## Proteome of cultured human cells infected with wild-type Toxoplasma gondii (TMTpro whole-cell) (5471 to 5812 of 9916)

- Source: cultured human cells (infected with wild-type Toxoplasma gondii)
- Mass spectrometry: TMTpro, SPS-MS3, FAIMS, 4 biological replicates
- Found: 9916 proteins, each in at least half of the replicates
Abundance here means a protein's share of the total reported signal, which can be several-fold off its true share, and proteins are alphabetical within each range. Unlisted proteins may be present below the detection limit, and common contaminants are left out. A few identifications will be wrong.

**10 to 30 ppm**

| symbol | description | matched species |
| --- | --- | --- |
| ACP1 | Low molecular weight phosphotyrosine protein phosphatase | Homo sapiens |
| ADCY9 | Adenylate cyclase type 9 | Homo sapiens |
| ADD1 | Alpha-adducin | Homo sapiens |
| ADNP2 | Activity-dependent neuroprotector homeobox protein 2 | Homo sapiens |
| AFF4 | AF4/FMR2 family member 4 | Homo sapiens |
| AGMAT | Guanidino acid hydrolase, mitochondrial | Homo sapiens |
| AGPAT5 | 1-acyl-sn-glycerol-3-phosphate acyltransferase epsilon | Homo sapiens |
| AHCYL1 | S-adenosylhomocysteine hydrolase-like protein 1 | Homo sapiens |
| ANP32E | Acidic leucine-rich nuclear phosphoprotein 32 family member E | Homo sapiens |
| ARMC6 | Armadillo repeat-containing protein 6 | Homo sapiens |
| ARNT | Aryl hydrocarbon receptor nuclear translocator | Homo sapiens |
| ARSB | Arylsulfatase B | Homo sapiens |
| ASAH1 | Acid ceramidase | Homo sapiens |
| ATP13A3 | Polyamine-transporting ATPase 13A3 | Homo sapiens |
| ATP6V0D1 | V-type proton ATPase subunit d 1 | Homo sapiens |
| AUH | Methylglutaconyl-CoA hydratase, mitochondrial | Homo sapiens |
| BACC1 | BPTF-associated chromatin complex component 1 | Homo sapiens |
| BCL2L13 | Bcl-2-like protein 13 | Homo sapiens |
| BCL7A | B-cell CLL/lymphoma 7 protein family member A | Homo sapiens |
| BRD9 | Bromodomain-containing protein 9 | Homo sapiens |
| BUD13 | BUD13 homolog | Homo sapiens |
| BUD23 | 18S rRNA (guanine-N(7))-methyltransferase | Homo sapiens |
| CCDC22 | Coiled-coil domain-containing protein 22 | Homo sapiens |
| CCDC71 | Coiled-coil domain-containing protein 71 | Homo sapiens |
| CCNB1 | G2/mitotic-specific cyclin-B1 | Homo sapiens |
| CDK4 | Cyclin-dependent kinase 4 | Homo sapiens |
| CEP128 | Centrosomal protein of 128 kDa | Homo sapiens |
| CHMP3 | Charged multivesicular body protein 3 | Homo sapiens |
| CLGN | Calmegin | Homo sapiens |
| CMC2 | COX assembly mitochondrial protein 2 homolog | Homo sapiens |
| CMIP | C-Maf-inducing protein | Homo sapiens |
| CNPY4 | Protein canopy homolog 4 | Homo sapiens |
| COL2A1 | Collagen alpha-1(II) chain | Homo sapiens |
| COQ6 | Ubiquinone biosynthesis monooxygenase COQ6, mitochondrial | Homo sapiens |
| CPNE8 | Copine-8 | Homo sapiens |
| CRABP2 | Cellular retinoic acid-binding protein 2 | Homo sapiens |
| CREB3L2 | Cyclic AMP-responsive element-binding protein 3-like protein 2 | Homo sapiens |
| CREG1 | Protein CREG1 | Homo sapiens |
| CSNK1E | Casein kinase I isoform epsilon | Homo sapiens |
| CTBP2 | C-terminal-binding protein 2 | Homo sapiens |
| CUSTOS | Protein CUSTOS | Homo sapiens |
| CWC27 | Spliceosome-associated protein CWC27 homolog | Homo sapiens |
| CWF19L1 | CWF19-like protein 1 | Homo sapiens |
| DAPK3 | Death-associated protein kinase 3 | Homo sapiens |
| DCK | Deoxycytidine kinase | Homo sapiens |
| DDB2 | DNA damage-binding protein 2 | Homo sapiens |
| DHRS7 | Dehydrogenase/reductase SDR family member 7 | Homo sapiens |
| DIAPH3 | Protein diaphanous homolog 3 | Homo sapiens |
| DSN1 | Kinetochore-associated protein DSN1 homolog | Homo sapiens |
| DUSP3 | Dual specificity protein phosphatase 3 | Homo sapiens |
| DYNC1LI2 | Cytoplasmic dynein 1 light intermediate chain 2 | Homo sapiens |
| EAF1 | ELL-associated factor 1 | Homo sapiens |
| EIF1 | Eukaryotic translation initiation factor 1 | Homo sapiens |
| EIF2B2 | Translation initiation factor eIF2B subunit beta | Homo sapiens |
| EIF2D | Eukaryotic translation initiation factor 2D | Homo sapiens |
| EIF3G | Eukaryotic translation initiation factor 3 subunit G | Homo sapiens |
| EIF4G3 | Eukaryotic translation initiation factor 4 gamma 3 | Homo sapiens |
| ERCC2 | General transcription and DNA repair factor IIH helicase subunit XPD | Homo sapiens |
| ERGIC1 | Endoplasmic reticulum-Golgi intermediate compartment protein 1 | Homo sapiens |
| ERVK3-1 | Endogenous retrovirus group K3 member 1 | Homo sapiens |
| EXO1 | Exonuclease 1 | Homo sapiens |
| FAHD2A/FAHD2B | Oxaloacetate tautomerase FAHD2A, mitochondrial | Homo sapiens |
| FAM111B | Serine protease FAM111B | Homo sapiens |
| FAM3A | Protein FAM3A | Homo sapiens |
| FANCI | Fanconi anemia group I protein | Homo sapiens |
| FCF1 | rRNA-processing protein FCF1 homolog | Homo sapiens |
| FGFR1 | Fibroblast growth factor receptor 1 | Homo sapiens |
| FGFR1OP2 | FGFR1 oncogene partner 2 | Homo sapiens |
| FOSL2 | Fos-related antigen 2 | Homo sapiens |
| FYCO1 | FYVE and coiled-coil domain-containing protein 1 | Homo sapiens |
| GDI1 | Rab GDP dissociation inhibitor alpha | Homo sapiens |
| GGT1/GGT3P/GGT2P | Glutathione hydrolase 1 proenzyme | Homo sapiens |
| GID8 | Glucose-induced degradation protein 8 homolog | Homo sapiens |
| GIGYF2 | GRB10-interacting GYF protein 2 | Homo sapiens |
| GLRX2 | Glutaredoxin-2, mitochondrial | Homo sapiens |
| GNB4 | Guanine nucleotide-binding protein subunit beta-4 | Homo sapiens |
| GNG12 | Guanine nucleotide-binding protein G(I)/G(S)/G(O) subunit gamma-12 | Homo sapiens |
| GOLPH3 | Golgi phosphoprotein 3 | Homo sapiens |
| GORAB | RAB6-interacting golgin | Homo sapiens |
| GPAT4 | Glycerol-3-phosphate acyltransferase 4 | Homo sapiens |
| GPR107 | Protein GPR107 | Homo sapiens |
| GTF2A1 | Transcription initiation factor IIA subunit 1 | Homo sapiens |
| GTF2IRD1 | General transcription factor II-I repeat domain-containing protein 1 | Homo sapiens |
| GTPBP3 | 5-taurinomethyluridine-[tRNA] synthase subunit GTPB3, mitochondrial | Homo sapiens |
| GYS1 | Glycogen [starch] synthase, muscle | Homo sapiens |
| HERC2 | E3 ubiquitin-protein ligase HERC2 | Homo sapiens |
| HOMER3 | Homer protein homolog 3 | Homo sapiens |
| HTRA1 | Serine protease HTRA1 | Homo sapiens |
| IBA57 | Iron-sulfur cluster assembly factor IBA57, mitochondrial | Homo sapiens |
| IGFBP4 | Insulin-like growth factor-binding protein 4 | Homo sapiens |
| INTS11 | Integrator complex subunit 11 | Homo sapiens |
| INTS7 | Integrator complex subunit 7 | Homo sapiens |
| IST1 | IST1 homolog | Homo sapiens |
| JMJD6 | Bifunctional arginine demethylase and lysyl-hydroxylase JMJD6 | Homo sapiens |
| JPT1 | Jupiter microtubule associated homolog 1 | Homo sapiens |
| JUND | Transcription factor JunD | Homo sapiens |
| KAT8 | Histone acetyltransferase KAT8 | Homo sapiens |
| KIF15 | Kinesin-like protein KIF15 | Homo sapiens |
| KIF18A | Kinesin-like protein KIF18A | Homo sapiens |
| LACTB | Serine beta-lactamase-like protein LACTB, mitochondrial | Homo sapiens |
| LAS1L | Ribosomal biogenesis protein LAS1L | Homo sapiens |
| LCLAT1 | Lysocardiolipin acyltransferase 1 | Homo sapiens |
| LGALS3BP | Galectin-3-binding protein | Homo sapiens |
| LSM11 | U7 snRNA-associated Sm-like protein LSm11 | Homo sapiens |
| LYN/HCK | Tyrosine-protein kinase Lyn | Homo sapiens |
| MAGEA1 | Melanoma-associated antigen 1 | Homo sapiens |
| MAPK14 | Mitogen-activated protein kinase 14 | Homo sapiens |
| MBIP | MAP3K12-binding inhibitory protein 1 | Homo sapiens |
| MCCC1 | Methylcrotonoyl-CoA carboxylase subunit alpha, mitochondrial | Homo sapiens |
| MCMBP | Mini-chromosome maintenance complex-binding protein | Homo sapiens |
| MCTP2 | Multiple C2 and transmembrane domain-containing protein 2 | Homo sapiens |
| MED26 | Mediator of RNA polymerase II transcription subunit 26 | Homo sapiens |
| MFN1 | Mitofusin-1 | Homo sapiens |
| MMP24OS | Protein MMP24OS | Homo sapiens |
| MMS19 | MMS19 nucleotide excision repair protein homolog | Homo sapiens |
| MPC2 | Mitochondrial pyruvate carrier 2 | Homo sapiens |
| MRPL54 | Large ribosomal subunit protein mL54 | Homo sapiens |
| MT-CO2 | Cytochrome c oxidase subunit 2 | Homo sapiens |
| MTF2 | Metal-response element-binding transcription factor 2 | Homo sapiens |
| MYO5A | Unconventional myosin-Va | Homo sapiens |
| NCEH1 | Neutral cholesterol ester hydrolase 1 | Homo sapiens |
| NDUFA2 | NADH dehydrogenase [ubiquinone] 1 alpha subcomplex subunit 2 | Homo sapiens |
| NDUFB4 | NADH dehydrogenase [ubiquinone] 1 beta subcomplex subunit 4 | Homo sapiens |
| NEK7 | Serine/threonine-protein kinase Nek7 | Homo sapiens |
| NEMF | Ribosome quality control complex subunit NEMF | Homo sapiens |
| NEU1 | Sialidase-1 | Homo sapiens |
| NFIB | Nuclear factor 1 B-type | Homo sapiens |
| NFXL1 | NF-X1-type zinc finger protein NFXL1 | Homo sapiens |
| NFYA | Nuclear transcription factor Y subunit alpha | Homo sapiens |
| NT5E | 5'-nucleotidase | Homo sapiens |
| NTMT1 | N-terminal Xaa-Pro-Lys N-methyltransferase 1 | Homo sapiens |
| NUF2 | Kinetochore protein Nuf2 | Homo sapiens |
| NUS1 | Dehydrodolichyl diphosphate synthase complex subunit NUS1 | Homo sapiens |
| ORC3 | Origin recognition complex subunit 3 | Homo sapiens |
| OXSR1 | Serine/threonine-protein kinase OSR1 | Homo sapiens |
| P4HA3 | Prolyl 4-hydroxylase subunit alpha-3 | Homo sapiens |
| PALMD | Palmdelphin | Homo sapiens |
| PAPOLA | Poly(A) polymerase alpha | Homo sapiens |
| PAXBP1 | PAX3- and PAX7-binding protein 1 | Homo sapiens |
| PCCA | Propionyl-CoA carboxylase alpha chain, mitochondrial | Homo sapiens |
| PCCB | Propionyl-CoA carboxylase beta chain, mitochondrial | Homo sapiens |
| PDLIM5 | PDZ and LIM domain protein 5 | Homo sapiens |
| PELO | Protein pelota homolog | Homo sapiens |
| PEX13 | Peroxisomal membrane protein PEX13 | Homo sapiens |
| PEX19 | Peroxisomal biogenesis factor 19 | Homo sapiens |
| PHC3 | Polyhomeotic-like protein 3 | Homo sapiens |
| PHYH | Phytanoyl-CoA dioxygenase, peroxisomal | Homo sapiens |
| PIK3C3 | Phosphatidylinositol 3-kinase catalytic subunit type 3 | Homo sapiens |
| PLCB3 | 1-phosphatidylinositol 4,5-bisphosphate phosphodiesterase beta-3 | Homo sapiens |
| PLGRKT | Plasminogen receptor (KT) | Homo sapiens |
| POLR1D | DNA-directed RNA polymerases I and III subunit RPAC2 | Homo sapiens |
| POLR2D | DNA-directed RNA polymerase II subunit RPB4 | Homo sapiens |
| PPP1R13L | RelA-associated inhibitor | Homo sapiens |
| PPP6R3 | Serine/threonine-protein phosphatase 6 regulatory subunit 3 | Homo sapiens |
| PREP | Prolyl endopeptidase | Homo sapiens |
| PRIM1 | DNA primase small subunit | Homo sapiens |
| PRMT1 | Protein arginine N-methyltransferase 1 | Homo sapiens |
| PRMT5 | Protein arginine N-methyltransferase 5 | Homo sapiens |
| PRPF18 | Pre-mRNA-splicing factor 18 | Homo sapiens |
| PRPF38A | Pre-mRNA-splicing factor 38A | Homo sapiens |
| PSMB4 | Proteasome subunit beta type-4 | Homo sapiens |
| PSME3IP1 | PSME3-interacting protein | Homo sapiens |
| PTGR1 | Prostaglandin reductase 1 | Homo sapiens |
| RAB27A | Ras-related protein Rab-27A | Homo sapiens |
| RAB31 | Ras-related protein Rab-31 | Homo sapiens |
| RAB4A | Ras-related protein Rab-4A | Homo sapiens |
| RBBP5 | Retinoblastoma-binding protein 5 | Homo sapiens |
| REXO1 | RNA exonuclease 1 homolog | Homo sapiens |
| RGPD8 | RANBP2-like and GRIP domain-containing protein 8 | Homo sapiens |
| RIC8A | Chaperone Ric-8A | Homo sapiens |
| RNASEH2C | Ribonuclease H2 subunit C | Homo sapiens |
| RPS15 | Small ribosomal subunit protein uS19 | Homo sapiens |
| SCAMP2 | Secretory carrier-associated membrane protein 2 | Homo sapiens |
| SDF2 | Stromal cell-derived factor 2 | Homo sapiens |
| SIRT5 | NAD-dependent protein deacylase sirtuin-5, mitochondrial | Homo sapiens |
| SKIC8 | Superkiller complex protein 8 | Homo sapiens |
| SMN1 | Survival motor neuron protein | Homo sapiens |
| SNCA/SNCB | Alpha-synuclein | Homo sapiens |
| SNRPA | U1 small nuclear ribonucleoprotein A | Homo sapiens |
| SPC25 | Kinetochore protein Spc25 | Homo sapiens |
| SREK1 | Splicing regulatory glutamine/lysine-rich protein 1 | Homo sapiens |
| SRM | Spermidine synthase | Homo sapiens |
| STEAP3 | Metalloreductase STEAP3 | Homo sapiens |
| SUSD5 | Sushi domain-containing protein 5 | Homo sapiens |
| SVIL | Supervillin | Homo sapiens |
| SYAP1 | Synapse-associated protein 1 | Homo sapiens |
| TATDN1 | Deoxyribonuclease TATDN1 | Homo sapiens |
| TBCE | Tubulin-specific chaperone E | Homo sapiens |
| TBX3 | T-box transcription factor TBX3 | Homo sapiens |
| TCF25 | Ribosome quality control complex subunit TCF25 | Homo sapiens |
| TGFBI | Transforming growth factor-beta-induced protein ig-h3 | Homo sapiens |
| TGGT1_200470 | Uncharacterized protein | Toxoplasma gondii |
| TGGT1_201790 | FHA domain-containing protein | Toxoplasma gondii |
| TGGT1_202420 | Transmembrane protein | Toxoplasma gondii |
| TGGT1_202690 | DNA-directed RNA polymerase II RPB9 | Toxoplasma gondii |
| TGGT1_203280 | Uncharacterized protein | Toxoplasma gondii |
| TGGT1_203960 | Uncharacterized protein | Toxoplasma gondii |
| TGGT1_205210 | Uncharacterized protein | Toxoplasma gondii |
| TGGT1_205240 | Cleft lip and palate transmembrane protein 1 (Clptm1) protein | Toxoplasma gondii |
| TGGT1_207450 | RNA-splicing ligase RtcB homolog | Toxoplasma gondii |
| TGGT1_208070 | Kinase | Toxoplasma gondii |
| TGGT1_209880 | Putative glutamic acid-rcih protein | Toxoplasma gondii |
| TGGT1_211090 | cysteine desulfurase | Toxoplasma gondii |
| TGGT1_212840 | HIT zinc finger protein | Toxoplasma gondii |
| TGGT1_212960B | Pre-mRNA-splicing regulator WTAP | Toxoplasma gondii |
| TGGT1_212980 | K Homology domain-containing protein | Toxoplasma gondii |
| TGGT1_213790 | CRAL/TRIO domain protein | Toxoplasma gondii |
| TGGT1_215170 | Serine/threonine-protein phosphatase | Toxoplasma gondii |
| TGGT1_215300 | Uncharacterized protein | Toxoplasma gondii |
| TGGT1_215890 | Trichohyalin | Toxoplasma gondii |
| TGGT1_217440 | HCNGP family protein | Toxoplasma gondii |
| TGGT1_218570 | Nin one binding (NOB1) Zn-ribbon family protein | Toxoplasma gondii |
| TGGT1_219080 | Putative edge expressed protein | Toxoplasma gondii |
| TGGT1_219600 | RNA polymerase III RPC4 | Toxoplasma gondii |
| TGGT1_223020 | coproporphyrinogen oxidase | Toxoplasma gondii |
| TGGT1_226350 | Uncharacterized protein | Toxoplasma gondii |
| TGGT1_226470 | Alpha/beta hydrolase family protein | Toxoplasma gondii |
| TGGT1_227830 | Putative mitochondrial inner membrane translocase TIM44 | Toxoplasma gondii |
| TGGT1_228280 | Uncharacterized protein | Toxoplasma gondii |
| TGGT1_228360 | peptidylprolyl isomerase | Toxoplasma gondii |
| TGGT1_229350 | HEAT repeat-containing protein | Toxoplasma gondii |
| TGGT1_229780 | GHMP kinase, N-terminal domain-containing protein | Toxoplasma gondii |
| TGGT1_230700 | Uncharacterized protein | Toxoplasma gondii |
| TGGT1_230890 | PHD-finger domain-containing protein | Toxoplasma gondii |
| TGGT1_234220 | Serine/threonine protein phosphatase, related protein | Toxoplasma gondii |
| TGGT1_235905 | ribonuclease Z | Toxoplasma gondii |
| TGGT1_235980 | RBR-type E3 ubiquitin transferase | Toxoplasma gondii |
| TGGT1_236850 | A C2HC-type zinc-finger protein | Toxoplasma gondii |
| TGGT1_238040B | protein disulfide-isomerase | Toxoplasma gondii |
| TGGT1_238400 | phosphoinositide 5-phosphatase | Toxoplasma gondii |
| TGGT1_238880 | RNA polymerase I specific transcription initiation factor RRN3 | Toxoplasma gondii |
| TGGT1_239300 | Uncharacterized protein | Toxoplasma gondii |
| TGGT1_239480 | RNB family domain-containing protein | Toxoplasma gondii |
| TGGT1_240280 | S1/P1nuclease | Toxoplasma gondii |
| TGGT1_240500 | PITH domain-containing protein | Toxoplasma gondii |
| TGGT1_240840 | Bifunctional lysine-specific demethylase and histidyl-hydroxylase | Toxoplasma gondii |
| TGGT1_241850 | PHD-finger domain-containing protein | Toxoplasma gondii |
| TGGT1_242660 | Vacuolar protein sorting-associated protein 35 | Toxoplasma gondii |
| TGGT1_244130 | RNA polymerase Rpb1 C-terminal repeat-containing protein | Toxoplasma gondii |
| TGGT1_245720 | SWI2/SNF2-containing protein | Toxoplasma gondii |
| TGGT1_246720 | Uncharacterized protein | Toxoplasma gondii |
| TGGT1_248200 | rRNA adenine N(6)-methyltransferase | Toxoplasma gondii |
| TGGT1_249810 | Putative activating signal cointegrator 1 complex subunit 3 | Toxoplasma gondii |
| TGGT1_250900 | Transmembrane protein | Toxoplasma gondii |
| TGGT1_251730 | Conserved oligomeric Golgi complex subunit 5 helical domain-containing protein | Toxoplasma gondii |
| TGGT1_252270 | L1P family of ribosomal protein | Toxoplasma gondii |
| TGGT1_253090 | RNA helicase | Toxoplasma gondii |
| TGGT1_253640 | Ion transport domain-containing protein | Toxoplasma gondii |
| TGGT1_254365 | Phosphatidate cytidylyltransferase | Toxoplasma gondii |
| TGGT1_257550 | Uncharacterized protein | Toxoplasma gondii |
| TGGT1_259830 | diacylglycerol kinase (ATP) | Toxoplasma gondii |
| TGGT1_259940 | Transmembrane protein | Toxoplasma gondii |
| TGGT1_259950 | carbonic anhydrase | Toxoplasma gondii |
| TGGT1_260020 | Transmembrane protein | Toxoplasma gondii |
| TGGT1_260370 | AtPH1 family protein | Toxoplasma gondii |
| TGGT1_261080 | Kringle domain-containing protein | Toxoplasma gondii |
| TGGT1_262410 | WD domain, G-beta repeat-containing protein | Toxoplasma gondii |
| TGGT1_262810 | Iron donor protein CyaY protein | Toxoplasma gondii |
| TGGT1_262980 | Transmembrane protein | Toxoplasma gondii |
| TGGT1_263800 | RNase P subunit p30 | Toxoplasma gondii |
| TGGT1_264090 | Uncharacterized protein | Toxoplasma gondii |
| TGGT1_264900 | Uncharacterized protein | Toxoplasma gondii |
| TGGT1_265090 | Uncharacterized protein | Toxoplasma gondii |
| TGGT1_265650 | Protein phosphatase 2C domain-containing protein | Toxoplasma gondii |
| TGGT1_268650 | Putative chaperone clpB protein | Toxoplasma gondii |
| TGGT1_269990 | C2 domain-containing protein | Toxoplasma gondii |
| TGGT1_270050 | Uncharacterized protein | Toxoplasma gondii |
| TGGT1_270070 | Synaptobrevin family protein | Toxoplasma gondii |
| TGGT1_270120 | Thioredoxin-like protein TLP1 | Toxoplasma gondii |
| TGGT1_270960 | Digestive organ expansion factor-like protein | Toxoplasma gondii |
| TGGT1_271270 | Transmembrane protein | Toxoplasma gondii |
| TGGT1_271470 | Uncharacterized protein | Toxoplasma gondii |
| TGGT1_271930 | Inner membrane complex protein 20 | Toxoplasma gondii |
| TGGT1_273060 | Putative ribosomal protein S17 | Toxoplasma gondii |
| TGGT1_273150 | Zinc finger, C3HC4 type (RING finger) domain-containing protein | Toxoplasma gondii |
| TGGT1_273800 | WD domain, G-beta repeat-containing protein | Toxoplasma gondii |
| TGGT1_276110 | Cytochrome b5 family heme/steroid binding domain-containing protein | Toxoplasma gondii |
| TGGT1_276140 | ADP ribosylation factor ARF1 | Toxoplasma gondii |
| TGGT1_277910 | Thrombospondin type 1 domain-containing protein | Toxoplasma gondii |
| TGGT1_278440 | Putative SWI2/SNF2 Brahma | Toxoplasma gondii |
| TGGT1_278630 | Tetratricopeptide repeat-containing protein | Toxoplasma gondii |
| TGGT1_280460 | AP2 domain transcription factor AP2VIIa-2 | Toxoplasma gondii |
| TGGT1_281580 | Putative PP2C | Toxoplasma gondii |
| TGGT1_286210 | Serine/threonine-protein phosphatase | Toxoplasma gondii |
| TGGT1_289320 | Casein kinase I | Toxoplasma gondii |
| TGGT1_290940 | Transmembrane 9 superfamily member | Toxoplasma gondii |
| TGGT1_290980 | serine C-palmitoyltransferase | Toxoplasma gondii |
| TGGT1_292055 | non-specific serine/threonine protein kinase | Toxoplasma gondii |
| TGGT1_292300 | DNA-directed RNA polymerase III RPC8 | Toxoplasma gondii |
| TGGT1_293050 | Trafficking protein particle complex subunit | Toxoplasma gondii |
| TGGT1_293230 | Protein FAM98A | Toxoplasma gondii |
| TGGT1_293300 | Yip1 domain-containing protein | Toxoplasma gondii |
| TGGT1_293330 | ACR, protein COG1678 | Toxoplasma gondii |
| TGGT1_293380 | histone acetyltransferase | Toxoplasma gondii |
| TGGT1_295090 | OST3/OST6 family protein | Toxoplasma gondii |
| TGGT1_297150 | MORN repeat-containing protein | Toxoplasma gondii |
| TGGT1_297210 | Uncharacterized protein | Toxoplasma gondii |
| TGGT1_298990 | ferredoxin--NADP(+) reductase | Toxoplasma gondii |
| TGGT1_300150 | UAS domain-containing protein | Toxoplasma gondii |
| TGGT1_301010 | Serine/threonine-protein phosphatase | Toxoplasma gondii |
| TGGT1_301340 | DnaJ domain-containing protein | Toxoplasma gondii |
| TGGT1_304680 | Ubiquitin family protein | Toxoplasma gondii |
| TGGT1_304990 | Guanylate-binding protein, N-terminal domain-containing protein | Toxoplasma gondii |
| TGGT1_305490 | Programmed cell death protein 2, c-terminal domain-containing protein | Toxoplasma gondii |
| TGGT1_305600 | Uncharacterized protein | Toxoplasma gondii |
| TGGT1_305640 | Metallo-beta-lactamase domain-containing protein | Toxoplasma gondii |
| TGGT1_305840 | Nicotinate-nucleotide adenylyltransferase | Toxoplasma gondii |
| TGGT1_305910 | Rhodanese domain-containing protein | Toxoplasma gondii |
| TGGT1_306630 | tRNA (adenine(58)-N(1))-methyltransferase | Toxoplasma gondii |
| TGGT1_309010 | Putative elongation factor P | Toxoplasma gondii |
| TGGT1_309190 | Uncharacterized protein | Toxoplasma gondii |
| TGGT1_309290 | 5'-deoxynucleotidase | Toxoplasma gondii |
| TGGT1_310330 | Uncharacterized protein | Toxoplasma gondii |
| TGGT1_312640 | Uncharacterized protein | Toxoplasma gondii |
| TGGT1_314042 | Holocytochrome c-type synthase | Toxoplasma gondii |
| TGGT1_314390 | BSD domain-containing protein | Toxoplasma gondii |
| TGGT1_315920 | DNA-directed RNA polymerase II RPB11A | Toxoplasma gondii |
| TGGT1_315950 | Zinc finger, C3HC4 type (RING finger) domain-containing protein | Toxoplasma gondii |
| TGGT1_316240 | Dynactin subunit 4 | Toxoplasma gondii |
| TGGT1_316660 | Cullin family protein | Toxoplasma gondii |
| TGGT1_318420 | Putative 30S ribosomal protein S16 | Toxoplasma gondii |
| TGGT1_320430 | Putative cell-cycle-control protein (Translation regulation) | Toxoplasma gondii |
| TIMM10B | Mitochondrial import inner membrane translocase subunit Tim10 B | Homo sapiens |
| TIMM8A | Mitochondrial import inner membrane translocase subunit Tim8 A | Homo sapiens |
| TMEM106B | Transmembrane protein 106B | Homo sapiens |
| TMEM109 | Voltage-gated monoatomic cation channel TMEM109 | Homo sapiens |
| TRIM56 | E3 ubiquitin-protein ligase TRIM56 | Homo sapiens |
| TRUB1 | Pseudouridylate synthase TRUB1 | Homo sapiens |
| TUBB3 | Tubulin beta-3 chain | Homo sapiens |
| TUBG1/TUBG2 | Tubulin gamma-1 chain | Homo sapiens |
| TUBGCP2 | Gamma-tubulin complex component 2 | Homo sapiens |
| TUSC1 | Tumor suppressor candidate gene 1 protein | Homo sapiens |
| UBA5 | Ubiquitin-like modifier-activating enzyme 5 | Homo sapiens |
| UBE2O | (E3-independent) E2 ubiquitin-conjugating enzyme | Homo sapiens |
| UFSP2 | Ufm1-specific protease 2 | Homo sapiens |
| USF1 | Upstream stimulatory factor 1 | Homo sapiens |
| VANGL1 | Vang-like protein 1 | Homo sapiens |
| VPS29 | Vacuolar protein sorting-associated protein 29 | Homo sapiens |
| ZNF592 | Zinc finger protein 592 | Homo sapiens |
| ZNF768 | Zinc finger protein 768 | Homo sapiens |
| ZNHIT6 | Box C/D snoRNA protein 1 | Homo sapiens |
| ZWINT | Outer kinetochore KNL1 complex subunit ZWINT | Homo sapiens |